**Aldehyde dehydrogenase family 7 member B4 (LOC100282748) in Zea mays**

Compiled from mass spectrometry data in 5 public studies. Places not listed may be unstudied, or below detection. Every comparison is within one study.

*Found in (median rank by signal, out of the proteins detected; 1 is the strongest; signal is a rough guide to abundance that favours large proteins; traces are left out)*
leaf	#360 of 1500 (3 studies, 160 to 740)
root	#690 of 1600 (2 studies, 520 to 850)

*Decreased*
Herbaspirillum seropedicae HRC54 inoculation vs uninoculated, in roots of maize seedlings (var. Dekalb 7815) grown in CaCl2 solution: 1.5-fold (n=3)